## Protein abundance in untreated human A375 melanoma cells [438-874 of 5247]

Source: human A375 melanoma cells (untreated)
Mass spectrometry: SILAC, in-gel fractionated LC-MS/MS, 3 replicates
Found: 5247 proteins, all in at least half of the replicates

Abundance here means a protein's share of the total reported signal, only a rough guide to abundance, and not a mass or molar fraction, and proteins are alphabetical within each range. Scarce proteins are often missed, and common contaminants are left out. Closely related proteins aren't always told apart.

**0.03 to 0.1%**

| gene | name |
| --- | --- |
| ACAT1 | Acetyl-CoA acetyltransferase, mitochondrial |
| ACO2 | Aconitate hydratase, mitochondrial |
| ACOT7 | Cytosolic acyl coenzyme A thioester hydrolase |
| ACTR3 | Actin-related protein 3 |
| AFG3L2 | Mitochondrial inner membrane m-AAA protease component AFG3L2 |
| AIMP1 | Aminoacyl tRNA synthase complex-interacting multifunctional protein 1 |
| AK2 | Adenylate kinase 2, mitochondrial |
| ALDH18A1 | Delta-1-pyrroline-5-carboxylate synthase |
| ALDOC | Fructose-bisphosphate aldolase C |
| ANP32B | Acidic leucine-rich nuclear phosphoprotein 32 family member B |
| AP2B1 | AP-2 complex subunit beta |
| ARF4 | ADP-ribosylation factor 4 |
| ARHGEF2 | Rho guanine nucleotide exchange factor 2 |
| ARPC4 | Actin-related protein 2/3 complex subunit 4 |
| ATP5PD | ATP synthase peripheral stalk subunit d, mitochondrial |
| ATP6V1A | V-type proton ATPase catalytic subunit A |
| CAPN2 | Calpain-2 catalytic subunit |
| CBR1 | Carbonyl reductase [NADPH] 1 |
| COLGALT1 | Procollagen galactosyltransferase 1 |
| COPG1 | Coatomer subunit gamma-1 |
| CSDE1 | Cold shock domain-containing protein E1 |
| CTNNA1 | Catenin alpha-1 |
| CTTN | Src substrate cortactin |
| DBI | Acyl-CoA-binding protein |
| DDB1 | DNA damage-binding protein 1 |
| DDX21 | Nucleolar RNA helicase 2 |
| DIAPH1 | Protein diaphanous homolog 1 |
| DLD | Dihydrolipoyl dehydrogenase, mitochondrial |
| ECHS1 | Enoyl-CoA hydratase, mitochondrial |
| EEA1 | Early endosome antigen 1 |
| EFTUD2 | 116 kDa U5 small nuclear ribonucleoprotein component |
| EIF2S2 | Eukaryotic translation initiation factor 2 subunit 2 |
| EIF3J | Eukaryotic translation initiation factor 3 subunit J |
| EIF4B | Eukaryotic translation initiation factor 4B |
| EIF5B | Eukaryotic translation initiation factor 5B |
| ELOB | Elongin-B |
| ENAH | Protein enabled homolog |
| ESYT1 | Extended synaptotagmin-1 |
| ETF1 | Eukaryotic peptide chain release factor subunit 1 |
| FARSB | Phenylalanine--tRNA ligase beta subunit |
| GART | Trifunctional purine biosynthetic protein adenosine-3 |
| GDF15 | Growth/differentiation factor 15 |
| GLO1 | Lactoylglutathione lyase |
| GSPT1 | Eukaryotic peptide chain release factor GTP-binding subunit ERF3A |
| H4C1 | Histone H4 |
| HNRNPD | Heterogeneous nuclear ribonucleoprotein D0 |
| HPCAL1/HPCA | Hippocalcin-like protein 1 |
| IPO7 | Importin-7 |
| LGALS3 | Galectin-3 |
| MAP4 | Microtubule-associated protein 4 |
| MCM3 | DNA replication licensing factor MCM3 |
| MCM7 | DNA replication licensing factor MCM7 |
| MIF | Macrophage migration inhibitory factor |
| MVP | Major vault protein |
| NASP | Nuclear autoantigenic sperm protein |
| NPEPPS | Puromycin-sensitive aminopeptidase |
| NUDT21 | Cleavage and polyadenylation specificity factor subunit 5 |
| OAT | Ornithine aminotransferase, mitochondrial |
| OLA1 | Obg-like ATPase 1 |
| OTUB1 | Ubiquitin thioesterase OTUB1 |
| PABPC4 | Polyadenylate-binding protein 4 |
| PDLIM4 | PDZ and LIM domain protein 4 |
| PGM1 | Phosphoglucomutase-1 |
| PLIN3 | Perilipin-3 |
| PLOD1 | Procollagen-lysine,2-oxoglutarate 5-dioxygenase 1 |
| PLS3 | Plastin-3 |
| PNP | Purine nucleoside phosphorylase |
| PPM1G | Protein phosphatase 1G |
| PRDX4 | Peroxiredoxin-4 |
| PRMT5 | Protein arginine N-methyltransferase 5 |
| PSMB3 | Proteasome subunit beta type-3 |
| PSMB6 | Proteasome subunit beta type-6 |
| PSMC5 | 26S proteasome regulatory subunit 8 |
| PSMC6 | 26S proteasome regulatory subunit 10B |
| PSMD8 | 26S proteasome non-ATPase regulatory subunit 8 |
| PSME3 | Proteasome activator complex subunit 3 |
| RAB5C | Ras-related protein Rab-5C |
| RAP1B/RAP1BL | Ras-related protein Rap-1b |
| RCC2 | Protein RCC2 |
| RCN1 | Reticulocalbin-1 |
| RNH1 | Ribonuclease inhibitor |
| RPL18A | Large ribosomal subunit protein eL20 |
| RPL36 | Large ribosomal subunit protein eL36 |
| RPL38 | Large ribosomal subunit protein eL38 |
| RPS21 | Small ribosomal subunit protein eS21 |
| S100A11 | Protein S100-A11 |
| S100A13 | Protein S100-A13 |
| SEC61A1 | Protein transport protein Sec61 subunit alpha isoform 1 |
| SEPTIN9 | Septin-9 |
| SF3A1 | Splicing factor 3A subunit 1 |
| SF3B2 | Splicing factor 3B subunit 2 |
| SFXN1 | Sideroflexin-1 |
| SH3BGRL3 | SH3 domain-binding glutamic acid-rich-like protein 3 |
| SH3KBP1 | SH3 domain-containing kinase-binding protein 1 |
| SLC25A13 | Electrogenic aspartate/glutamate antiporter SLC25A13, mitochondrial |
| SLC7A5 | Large neutral amino acids transporter small subunit 1 |
| SNRPB/SNRPN | Small nuclear ribonucleoprotein-associated proteins B and B' |
| SNRPD1 | Small nuclear ribonucleoprotein Sm D1 |
| SNRPF | Small nuclear ribonucleoprotein F |
| SNX5 | Sorting nexin-5 |
| SRI | Sorcin |
| SRPRA | Signal recognition particle receptor subunit alpha |
| SRPRB | Signal recognition particle receptor subunit beta |
| SRSF2 | Serine/arginine-rich splicing factor 2 |
| SRSF7 | Serine/arginine-rich splicing factor 7 |
| SSR4 | Translocon-associated protein subunit delta |
| SUGT1 | Protein SGT1 homolog |
| TMED10 | Transmembrane emp24 domain-containing protein 10 |
| TRIM4 | E3 ubiquitin-protein ligase TRIM4 |
| TXNRD1 | Thioredoxin reductase 1, cytoplasmic |
| USP14 | Ubiquitin carboxyl-terminal hydrolase 14 |
| USP5 | Ubiquitin carboxyl-terminal hydrolase 5 |

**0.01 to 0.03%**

| gene | protein |
| --- | --- |
| ABCE1 | ATP-binding cassette sub-family E member 1 |
| ABCF1 | ATP-binding cassette sub-family F member 1 |
| ABCF2 | ATP-binding cassette sub-family F member 2 |
| ACAA2 | 3-ketoacyl-CoA thiolase, mitochondrial |
| ACACA | Acetyl-CoA carboxylase 1 |
| ACTR1A | Alpha-centractin |
| ACTR2 | Actin-related protein 2 |
| ADH5 | Alcohol dehydrogenase class-3 |
| ADSL | Adenylosuccinate lyase |
| ADSS2 | Adenylosuccinate synthetase isozyme 2 |
| AHSA1 | Activator of 90 kDa heat shock protein ATPase homolog 1 |
| AIFM1 | Apoptosis-inducing factor 1, mitochondrial |
| AKAP12 | A-kinase anchor protein 12 |
| AKR1C1 | Aldo-keto reductase family 1 member C1 |
| ALDH7A1 | Alpha-aminoadipic semialdehyde dehydrogenase |
| ALDH9A1 | 4-trimethylaminobutyraldehyde dehydrogenase |
| ALYREF | THO complex subunit 4 |
| ANXA6 | Annexin A6 |
| AP3B1 | AP-3 complex subunit beta-1 |
| APEX1 | DNA repair nuclease/redox regulator APEX1 |
| API5 | Apoptosis inhibitor 5 |
| ARCN1 | Coatomer subunit delta |
| ARPC1B | Actin-related protein 2/3 complex subunit 1B |
| ARPC3 | Actin-related protein 2/3 complex subunit 3 |
| ATAD3A | ATPase family AAA domain-containing protein 3A |
| ATOX1 | Copper transport protein ATOX1 |
| ATP2B1 | Plasma membrane calcium-transporting ATPase 1 |
| ATP5MG | ATP synthase F(0) complex subunit g, mitochondrial |
| ATXN2L | Ataxin-2-like protein |
| BPNT1 | 3'(2'),5'-bisphosphate nucleotidase 1 |
| BSG | Basigin |
| BTF3 | Transcription factor BTF3 |
| BUB3 | Mitotic checkpoint protein BUB3 |
| BZW1 | eIF5-mimic protein 2 |
| C15orf40 | UPF0235 protein C15orf40 |
| CALD1 | Caldesmon |
| CAPNS1 | Calpain small subunit 1 |
| CAPRIN1 | Caprin-1 |
| CAPS | Calcyphosin |
| CAPZA1 | F-actin-capping protein subunit alpha-1 |
| CAPZA2 | F-actin-capping protein subunit alpha-2 |
| CARM1 | Histone-arginine methyltransferase CARM1 |
| CARS1 | Cysteine--tRNA ligase, cytoplasmic |
| CBX3 | Chromobox protein homolog 3 |
| CD63 | CD63 antigen |
| CDC37 | Hsp90 co-chaperone Cdc37 |
| CDK1 | Cyclin-dependent kinase 1 |
| CHCHD3 | MICOS complex subunit MIC19 |
| CHD4 | Chromodomain-helicase-DNA-binding protein 4 |
| CHORDC1 | Cysteine and histidine-rich domain-containing protein 1 |
| CKAP5 | Cytoskeleton-associated protein 5 |
| CLTA | Clathrin light chain A |
| CLUH | Clustered mitochondria homolog |
| CMPK1 | UMP-CMP kinase |
| CNDP2 | Cytosolic non-specific dipeptidase |
| COPE | Coatomer subunit epsilon |
| COPZ1 | Coatomer subunit zeta-1 |
| COX4I1 | Cytochrome c oxidase subunit 4 isoform 1, mitochondrial |
| COX5A | Cytochrome c oxidase subunit 5A, mitochondrial |
| CPOX | Oxygen-dependent coproporphyrinogen-III oxidase, mitochondrial |
| CRTAP | Cartilage-associated protein |
| CSNK2A1/CSNK2A3 | Casein kinase II subunit alpha |
| CT45A3/CT45A1/CT45A2/… | Cancer/testis antigen family 45 member A3 |
| CTPS1 | CTP synthase 1 |
| CTSB | Cathepsin B |
| CUL1 | Cullin-1 |
| CYFIP1 | Cytoplasmic FMR1-interacting protein 1 |
| CYRIB | CYFIP-related Rac1 interactor B |
| DAD1 | Dolichyl-diphosphooligosaccharide--protein glycosyltransferase subunit DAD1 |
| DARS2 | Aspartate--tRNA ligase, mitochondrial |
| DBN1 | Drebrin |
| DCPS | m7GpppX diphosphatase |
| DCTN1 | Dynactin subunit 1 |
| DCTN2 | Dynactin subunit 2 |
| DDX46 | Probable ATP-dependent RNA helicase DDX46 |
| DDX6 | Probable ATP-dependent RNA helicase DDX6 |
| DEK | Protein DEK |
| DHX30 | ATP-dependent RNA helicase DHX30 |
| DLAT | Dihydrolipoyllysine-residue acetyltransferase component of pyruvate dehydrogenase complex, mitochondrial |
| DLST | Dihydrolipoyllysine-residue succinyltransferase component of 2-oxoglutarate dehydrogenase complex, mitochondrial |
| DNAJC7 | DnaJ homolog subfamily C member 7 |
| DNM1L | Dynamin-1-like protein |
| DNM2 | Dynamin-2 |
| DPP3 | Dipeptidyl peptidase 3 |
| DPYSL3 | Dihydropyrimidinase-related protein 3 |
| DRG1 | Developmentally-regulated GTP-binding protein 1 |
| DSTN | Destrin |
| DUT | Deoxyuridine 5'-triphosphate nucleotidohydrolase, mitochondrial |
| DYNC1LI1 | Cytoplasmic dynein 1 light intermediate chain 1 |
| ECH1 | Delta(3,5)-Delta(2,4)-dienoyl-CoA isomerase, mitochondrial |
| ECI1 | Enoyl-CoA delta isomerase 1, mitochondrial |
| EEF1E1 | Eukaryotic translation elongation factor 1 epsilon-1 |
| EFHD2 | EF-hand domain-containing protein D2 |
| EHD1 | EH domain-containing protein 1 |
| EHD4 | EH domain-containing protein 4 |
| EIF1AX/EIF1AY | Eukaryotic translation initiation factor 1A, X-chromosomal |
| EIF2A | Eukaryotic translation initiation factor 2A |
| EIF3D | Eukaryotic translation initiation factor 3 subunit D |
| EIF3F | Eukaryotic translation initiation factor 3 subunit F |
| EIF3G | Eukaryotic translation initiation factor 3 subunit G |
| EIF3H | Eukaryotic translation initiation factor 3 subunit H |
| EIF3M | Eukaryotic translation initiation factor 3 subunit M |
| EIF4G2 | Eukaryotic translation initiation factor 4 gamma 2 |
| EIF6 | Eukaryotic translation initiation factor 6 |
| ELAVL1 | ELAV-like protein 1 |
| ELOC | Elongin-C |
| ERP29 | Endoplasmic reticulum resident protein 29 |
| ERP44 | Endoplasmic reticulum resident protein 44 |
| ESD | S-formylglutathione hydrolase |
| FARSA | Phenylalanine--tRNA ligase alpha subunit |
| FAU | Ubiquitin-like FUBI-ribosomal protein eS30 fusion protein |
| FDPS | Farnesyl pyrophosphate synthase |
| FEN1 | Flap endonuclease 1 |
| FKBP10 | Peptidyl-prolyl cis-trans isomerase FKBP10 |
| FKBP1A | Peptidyl-prolyl cis-trans isomerase FKBP1A |
| FMC1/LUC7L2 | Protein FMC1 homolog |
| GDI1 | Rab GDP dissociation inhibitor alpha |
| GEMIN5 | Gem-associated protein 5 |
| GET3 | ATPase GET3 |
| GLS | Glutaminase kidney isoform, mitochondrial |
| GNAS | Guanine nucleotide-binding protein G(s) subunit alpha isoforms short |
| GNB1 | Guanine nucleotide-binding protein G(I)/G(S)/G(T) subunit beta-1 |
| GNPDA1 | Glucosamine-6-phosphate deaminase 1 |
| GRPEL1 | GrpE protein homolog 1, mitochondrial |
| GSR | Glutathione reductase, mitochondrial |
| GSS | Glutathione synthetase |
| GTF2I | General transcription factor II-I |
| H3C15/H3-4/H3-3A/… | Histone H3.2 |
| HEXB | Beta-hexosaminidase subunit beta |
| HINT1 | Adenosine 5'-monophosphoramidase HINT1 |
| HK2 | Hexokinase-2 |
| HLA-A | HLA class I histocompatibility antigen, A alpha chain |
| HM13 | Signal peptide peptidase |
| HMOX2 | Heme oxygenase 2 |
| HNRNPR | Heterogeneous nuclear ribonucleoprotein R |
| HNRNPUL1 | Heterogeneous nuclear ribonucleoprotein U-like protein 1 |
| HSD17B12 | Very-long-chain 3-oxoacyl-CoA reductase |
| HSD17B4 | Peroxisomal multifunctional enzyme type 2 |
| HUWE1 | E3 ubiquitin-protein ligase HUWE1 |
| IARS2 | Isoleucine--tRNA ligase, mitochondrial |
| IDE | Insulin-degrading enzyme |
| IDH2 | Isocitrate dehydrogenase [NADP], mitochondrial |
| IDH3A | Isocitrate dehydrogenase [NAD] subunit alpha, mitochondrial |
| IGF2BP1 | Insulin-like growth factor 2 mRNA-binding protein 1 |
| IPO9 | Importin-9 |
| ITGAV | Integrin alpha-V |
| ITGB3 | Integrin beta-3 |
| ITPR3 | Inositol 1,4,5-trisphosphate-gated calcium channel ITPR3 |
| KHDRBS1 | KH domain-containing, RNA-binding, signal transduction-associated protein 1 |
| KTN1 | Kinectin |
| LAMP1 | Lysosome-associated membrane glycoprotein 1 |
| LAP3 | Cytosol aminopeptidase |
| LARP1 | La-related protein 1 |
| LETM1 | Mitochondrial proton/calcium exchanger protein |
| LIMA1 | LIM domain and actin-binding protein 1 |
| LMAN2 | Vesicular integral-membrane protein VIP36 |
| LMNB2 | Lamin-B2 |
| LRRC47 | Leucine-rich repeat-containing protein 47 |
| LTA4H | Leukotriene A-4 hydrolase |
| MAGED2 | Melanoma-associated antigen D2 |
| MAGOHB | Protein mago nashi homolog 2 |
| MANF | Mesencephalic astrocyte-derived neurotrophic factor |
| MAP2K1 | Dual specificity mitogen-activated protein kinase kinase 1 |
| MAP2K2 | Dual specificity mitogen-activated protein kinase kinase 2 |
| MAPK1 | Mitogen-activated protein kinase 1 |
| MAT2B | Methionine adenosyltransferase 2 subunit beta |
| MCM2 | DNA replication licensing factor MCM2 |
| MCM4 | DNA replication licensing factor MCM4 |
| MCM5 | DNA replication licensing factor MCM5 |
| MCM6 | DNA replication licensing factor MCM6 |
| ME2 | NAD-dependent malic enzyme, mitochondrial |
| METAP2 | Methionine aminopeptidase 2 |
| MT-CO2 | Cytochrome c oxidase subunit 2 |
| MTA2 | Metastasis-associated protein MTA2 |
| MTAP | S-methyl-5'-thioadenosine phosphorylase |
| MTCH2 | Mitochondrial carrier homolog 2 |
| MTPN | Myotrophin |
| MYBBP1A | Myb-binding protein 1A |
| MYDGF | Myeloid-derived growth factor |
| MYO1C | Unconventional myosin-Ic |
| MYOF | Myoferlin |
| NAA15 | N-alpha-acetyltransferase 15, NatA auxiliary subunit |
| NDUFS1 | NADH-ubiquinone oxidoreductase 75 kDa subunit, mitochondrial |
| NOLC1 | Nucleolar and coiled-body phosphoprotein 1 |
| NSF | Vesicle-fusing ATPase |
| NSFL1C | NSFL1 cofactor p47 |
| NSUN2 | RNA cytosine C(5)-methyltransferase NSUN2 |
| NUDT4 | Diphosphoinositol polyphosphate phosphohydrolase 2 |
| NUP93 | Nuclear pore complex protein Nup93 |
| P4HA1 | Prolyl 4-hydroxylase subunit alpha-1 |
| PAFAH1B1 | Platelet-activating factor acetylhydrolase IB subunit beta |
| PDCD6 | Programmed cell death protein 6 |
| PDHA1 | Pyruvate dehydrogenase E1 component subunit alpha, somatic form, mitochondrial |
| PFAS | Phosphoribosylformylglycinamidine synthase |
| PFDN2 | Prefoldin subunit 2 |
| PGAM5 | Serine/threonine-protein phosphatase PGAM5, mitochondrial |
| PGLS | 6-phosphogluconolactonase |
| PGM2 | Phosphopentomutase |
| PITPNB | Phosphatidylinositol transfer protein beta isoform |
| PNPT1 | Polyribonucleotide nucleotidyltransferase 1, mitochondrial |
| POLA1 | DNA polymerase alpha catalytic subunit |
| PPP1CA | Serine/threonine-protein phosphatase PP1-alpha catalytic subunit |
| PPP2CA | Serine/threonine-protein phosphatase 2A catalytic subunit alpha isoform |
| PPP2R2A | Serine/threonine-protein phosphatase 2A 55 kDa regulatory subunit B alpha isoform |
| PREP | Prolyl endopeptidase |
| PRKAR1A | cAMP-dependent protein kinase type I-alpha regulatory subunit |
| PRPF19 | Pre-mRNA-processing factor 19 |
| PSAP | Prosaposin |
| PSMB4 | Proteasome subunit beta type-4 |
| PSMC3 | 26S proteasome regulatory subunit 6A |
| PSMD1 | 26S proteasome non-ATPase regulatory subunit 1 |
| PSMD14 | 26S proteasome non-ATPase regulatory subunit 14 |
| PSMD4 | 26S proteasome non-ATPase regulatory subunit 4 |
| PSMD7 | 26S proteasome non-ATPase regulatory subunit 7 |
| PSME1 | Proteasome activator complex subunit 1 |
| PSME2 | Proteasome activator complex subunit 2 |
| PSPC1 | Paraspeckle component 1 |
| PTCD1 | Pentatricopeptide repeat-containing protein 1, mitochondrial |
| PUF60 | Poly(U)-binding-splicing factor PUF60 |
| PYGL | Glycogen phosphorylase, liver form |
| QDPR | Dihydropteridine reductase |
| RAB10 | Ras-related protein Rab-10 |
| RAB14 | Ras-related protein Rab-14 |
| RAB1B | Ras-related protein Rab-1B |
| RAB2A | Ras-related protein Rab-2A |
| RAC1 | Ras-related C3 botulinum toxin substrate 1 |
| RAD23B | UV excision repair protein RAD23 homolog B |
| RANGAP1 | Ran GTPase-activating protein 1 |
| RBM8A | RNA-binding protein 8A |
| RBMX | RNA-binding motif protein, X chromosome |
| RCC1 | Regulator of chromosome condensation |
| RDX | Radixin |
| RECQL | ATP-dependent DNA helicase Q1 |
| RHOA | Transforming protein RhoA |
| RNPEP | Aminopeptidase B |
| RO60 | RNA-binding protein RO60 |
| RPL29 | Large ribosomal subunit protein eL29 |
| RPL32 | Large ribosomal subunit protein eL32 |
| RPL36A/RPL36AL | Large ribosomal subunit protein eL42 |
| RPS27 | Small ribosomal subunit protein eS27 |
| RPS29 | Small ribosomal subunit protein uS14 |
| RPS6KA3 | Ribosomal protein S6 kinase alpha-3 |
| RTRAF | RNA transcription, translation and transport factor protein |
| SAE1 | SUMO-activating enzyme subunit 1 |
| SAR1A | Small COPII coat GTPase SAR1A |
| SARNP | SAP domain-containing ribonucleoprotein |
| SARS1 | Serine--tRNA ligase, cytoplasmic |
| SBDS | Ribosome maturation protein SBDS |
| SEC22B | Vesicle-trafficking protein SEC22b |
| SEC23B | Protein transport protein Sec23B |
| SEPTIN11 | Septin-11 |
| SEPTIN2 | Septin-2 |
| SEPTIN7 | Septin-7 |
| SERPINA3 | Alpha-1-antichymotrypsin |
| SFXN3 | Sideroflexin-3 |
| SLC1A5 | Neutral amino acid transporter B(0) |
| SLC25A10 | Mitochondrial dicarboxylate carrier |
| SLC25A11 | Mitochondrial 2-oxoglutarate/malate carrier protein |
| SLC25A6 | ADP/ATP translocase 3 |
| SMC1A | Structural maintenance of chromosomes protein 1A |
| SMC2 | Structural maintenance of chromosomes protein 2 |
| SMC4 | Structural maintenance of chromosomes protein 4 |
| SMS | Spermine synthase |
| SNRNP70 | U1 small nuclear ribonucleoprotein 70 kDa |
| SNRPA1 | U2 small nuclear ribonucleoprotein A' |
| SNX3 | Sorting nexin-3 |
| SOD1 | Superoxide dismutase [Cu-Zn] |
| SPAG9 | C-Jun-amino-terminal kinase-interacting protein 4 |
| SPARC | SPARC |
| SPCS2 | Signal peptidase complex subunit 2 |
| SPRY4 | Protein sprouty homolog 4 |
| SRM | Spermidine synthase |
| SRP68 | Signal recognition particle subunit SRP68 |
| SRP72 | Signal recognition particle subunit SRP72 |
| SRRT | Serrate RNA effector molecule homolog |
| SSR1 | Translocon-associated protein subunit alpha |
| STAT1 | Signal transducer and activator of transcription 1-alpha/beta |
| STOML2 | Stomatin-like protein 2, mitochondrial |
| STT3A | Dolichyl-diphosphooligosaccharide--protein glycosyltransferase subunit STT3A |
| SUCLG2 | Succinate--CoA ligase [GDP-forming] subunit beta, mitochondrial |
| SUMO2 | Small ubiquitin-related modifier 2 |
| TARDBP | TAR DNA-binding protein 43 |
| TCOF1 | Treacle protein |
| TECR | Very-long-chain enoyl-CoA reductase |
| TFG | Protein TFG |
| TIMM44 | Mitochondrial import inner membrane translocase subunit TIM44 |
| TIMM50 | Mitochondrial import inner membrane translocase subunit TIM50 |
| TIMP3 | Metalloproteinase inhibitor 3 |
| TMED9 | Transmembrane emp24 domain-containing protein 9 |
| TMPO | Lamina-associated polypeptide 2, isoform alpha |
| TNPO1 | Transportin-1 |
| TOMM22 | Mitochondrial import receptor subunit TOM22 homolog |
| TOMM34 | Mitochondrial import receptor subunit TOM34 |
| TOMM70 | Mitochondrial import receptor subunit TOM70 |
| TPD52 | Tumor protein D52 |
| TPD52L2 | Tumor protein D54 |
| TPP2 | Tripeptidyl-peptidase 2 |
| TSN | Translin |
| TTLL12 | Tubulin--tyrosine ligase-like protein 12 |
| TUBB2A/TUBB2B | Tubulin beta-2A chain |
| TUBB6 | Tubulin beta-6 chain |
| TWF2 | Twinfilin-2 |
| TXNL1 | Thioredoxin-like protein 1 |
| U2AF2 | Splicing factor U2AF 65 kDa subunit |
| UBA2 | SUMO-activating enzyme subunit 2 |
| UBE2L3 | Ubiquitin-conjugating enzyme E2 L3 |
| UBE2M | NEDD8-conjugating enzyme Ubc12 |
| UBE2V1 | Ubiquitin-conjugating enzyme E2 variant 1 |
| UGDH | UDP-glucose 6-dehydrogenase |
| UGGT1 | UDP-glucose:glycoprotein glucosyltransferase 1 |
| UMPS | Uridine 5'-monophosphate synthase |
| UPF1 | Regulator of nonsense transcripts 1 |
| UQCRC1 | Cytochrome b-c1 complex subunit 1, mitochondrial |
| UQCRC2 | Cytochrome b-c1 complex subunit 2, mitochondrial |
| USP7 | Ubiquitin carboxyl-terminal hydrolase 7 |
| VAPA | Vesicle-associated membrane protein-associated protein A |
| VASP | Vasodilator-stimulated phosphoprotein |
| VAT1L | Synaptic vesicle membrane protein VAT-1 homolog-like |
| VBP1 | Prefoldin subunit 3 |
| VDAC3 | Non-selective voltage-gated ion channel VDAC3 |
| VPS35 | Vacuolar protein sorting-associated protein 35 |
| XPO7 | Exportin-7 |
| XPOT | Exportin-T |
| YWHAH | 14-3-3 protein eta |
| ZYX | Zyxin |